**PA 39:2**

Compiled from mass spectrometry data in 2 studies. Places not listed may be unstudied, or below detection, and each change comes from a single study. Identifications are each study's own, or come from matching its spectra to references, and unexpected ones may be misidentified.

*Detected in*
  sciatic nerve (Mus musculus); 2 studies
  kidney (Mus musculus); 1 study
  retina (Mus musculus); 1 study
  blood plasma (Mus musculus); 1 study